Sodh-1, Sorbitol dehydrogenase in Drosophila melanogaster

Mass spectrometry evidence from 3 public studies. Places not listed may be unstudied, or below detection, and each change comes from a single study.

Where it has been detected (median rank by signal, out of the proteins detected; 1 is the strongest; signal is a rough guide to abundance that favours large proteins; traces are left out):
• whole body  rank 310 of 2500 (2 studies, 170 to 460)

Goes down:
• P. entomophila infection (16 h) vs uninfected [dissected guts of adult female Drosophila melanogaster]: 1.6× (n=5)
• germ-free vs conventionally reared [whole Drosophila melanogaster flies]: 1.6× (n=3)